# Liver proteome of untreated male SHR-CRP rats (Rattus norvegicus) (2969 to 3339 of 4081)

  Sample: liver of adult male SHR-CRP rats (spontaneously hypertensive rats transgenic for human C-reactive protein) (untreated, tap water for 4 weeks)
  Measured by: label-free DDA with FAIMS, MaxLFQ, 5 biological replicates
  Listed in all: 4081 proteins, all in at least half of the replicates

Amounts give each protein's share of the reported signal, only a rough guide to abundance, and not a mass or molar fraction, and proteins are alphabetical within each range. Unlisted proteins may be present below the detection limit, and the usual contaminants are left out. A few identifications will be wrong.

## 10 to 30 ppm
  A0A0G2K1M7
  A0A0G2K9L0
  AABR07034730.3
  AABR07065782.1
  Adtrp
  Agfg2
  Akr1c12l1
  Akr1c3l1
  Akt1
  Aldh1a7
  Ankrd28
  Arl2
  Atp2c1
  Babam2
  Bag5
  Brk1
  C2cd2
  Ccdc25
  Ccdc91
  Cdc5l
  Cert1
  Cfhr1
  Chp1
  Cmpk2
  Cog2
  Cog4
  Col4a1
  Commd1
  Commd4
  Commd5
  Coq8b
  Cpb2
  Ctdsp1
  Dap
  Dhx30
  Diablo
  Diaph2
  Dnaja4
  Dnajb12
  Dph5
  Dpysl3
  Dtd1
  Dysf
  Efr3a
  Eif2b5
  Elp1
  Emd
  Epb41l2
  Erg28
  Evi5
  Exoc8
  Exog
  Farp2
  Fbn1
  Fbxo7
  Flii
  Fndc3a
  Fuca1
  Galns
  Gdpd1
  Gfm2
  Gltpd2
  Glyr1
  Gosr1
  Gpld1
  Gripap1
  Hdac6
  Higd2al1
  Hikeshi
  Hnf4a
  Hsd17b7
  Htatsf1
  Isca1
  Itgb2
  Lage3
  Ldhb
  Lsm8
  M0RAZ1
  Macf1
  Manba
  Met
  Micu1
  Mme
  Mrpl13
  Mrpl15
  Mrpl41
  Mrpl46
  Mrps16
  Mrps6
  Mtif2
  Mtx3
  Myh11
  Myo5b
  Nanp
  Nasp
  Ndufaf2
  Nectin2
  Nipsnap2
  Nptn
  Nup133
  Osbpl1a
  Osbpl8
  Paip1
  Palld
  Parp12
  Pbdc1
  Pbxip1
  Pcdh1
  Pglyrp2
  Plcb3
  Pld4
  Plod1
  Pnkd
  Pnkp
  Polr2e
  Ppm1g
  Ppp1r8
  Ppp3ca/Ppp3cb
  Prcp
  Prkaa1
  Prkacb
  Prpf6
  Ptcd3
  Ptgfrn
  Ptprd
  Rab35
  Rab43
  Rabgap1
  Rad50
  Rbm47
  Rela
  Rmc1
  Rragc
  Rrm2b
  Rtp4
  S100a10
  S100a13
  Serpinb1a
  Setd3
  Sf3a2
  Sh3glb1
  Shtn1
  Sil1
  Sirt5
  Slc6a9
  Slc7a2
  Smarca5
  Smarcd2
  Smarce1
  Smyd5
  Snx12
  Spg7
  Sphk2
  Srgap2
  Srrt
  Stk38
  Supt16h
  Tbc1d2
  Tbc1d23
  Tbc1d24
  Tmem135
  Tmem176b
  Trappc5
  Trmt10c
  Ttc1
  Tubg1
  Twf2
  Ube2g2
  Ube2h
  Ube2r2
  Ube2z
  Ublcp1
  Ubr2
  Ugt1a7
  Usp10
  Vamp3/Vamp2
  Vasp
  Vps51
  Wdr81
  Zbed5

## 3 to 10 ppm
  A0A0G2JTK4
  A0A0G2JUM8
  A0A0G2JYC4
  A0A0G2K6C7
  Aamp
  Aars2
  Abcb8
  Abhd12
  Ablim1
  Acp5
  Agpat3
  Amy2
  Ang2
  Ankrd17
  Arhgap35
  Arhgap5
  Bag1
  Bcas2
  Birc6
  Bsdc1
  Bub3
  C6
  Cbl
  Ccdc124
  Ccdc43
  Ccdc90b
  Chac2
  Cherp
  Chmp6
  Clns1a
  Coa7
  Cog6
  Colgalt1
  Cpd
  Ctif
  Cyba
  Cybb
  Cyp4f6
  Daam1
  Dnajc7
  Dnm3
  Dohh
  Ears2
  Ecpas
  Ecsit
  Ehd2
  Eif2b3
  Elp3
  Enpp4
  Epm2aip1
  F11
  Fam120b
  Fam210b
  Fars2
  Fgd4
  Fhit
  Fmo4
  Gatc
  Glod5
  Gna13
  Gnaq
  Gnb1
  Grb14
  Gtpbp1
  Gucy1a1
  Hcfc1
  Hdhd2
  Herpud1
  Hexim1
  Hgfac
  Hip1r
  Hnrnph3
  Hras
  Hsd3b7
  Hspb8
  Htt
  Ifi30
  Ipo4
  Kalrn
  Klkb1
  Lbr
  Lin7c
  Lztfl1
  Map2k3
  Mapkapk2
  Mapre3
  Mboat7
  Me2
  Meak7
  Mgat1
  Mios
  Mob1a
  Mpo
  Mrpl17
  Mrpl21
  Mrpl45
  Mrpl50
  Mrpl9
  Mrps11
  Mrps17
  Mrps25
  Mrps28
  Mrps5
  Mtor
  Nadk
  Nceh1
  Necap2
  Nenf
  Nfib
  Niban1
  Ntpcr
  Nudt11
  Nup160
  Oasl
  Ogfr
  Ogt
  Ig gamma-1 chain C region (P20759)
  Paox
  Paqr9
  Pard3
  Pcmtd1
  Pcna
  Pelo
  Pex3
  Phka2
  Pigs
  Pik3cb
  Pip4p1
  Pisd
  Plcg1
  Plekha7
  Pnn
  Pnpla7
  Poglut3
  Polr2c
  Ppp1r3b
  Ppp4r3a
  Prmt5
  Prorsd1
  Psmg1
  Rabep2
  Rad21
  Ranbp3
  Rcn2
  Ric8a
  Rock2
  Rpa1
  Rraga/RragB
  Rufy1
  Rufy3
  Sart3
  Scamp1
  Scrib
  Sfxn2
  Sh3bgrl3
  Sigirr
  Slc25a23
  Slc30a10
  Slc3a2
  Sltm
  Sntb1
  Snx4
  Sqle
  Stradb
  Stx5
  Stxbp3
  Sympk
  Tapbpl
  Tbc1d17
  Tcf25
  Thoc7
  Timm21
  Tjp3
  Tmcc1
  Tnc
  Tnks1bp1
  Tpst1
  Ube3a
  Ubtf
  Use1
  Usp39
  Vps13a
  Washc3
  Wbp2
  Wdr91
  Xpnpep2
  Xrcc5
  Yif1b
  Yod1
  Zc3h18
  Znf830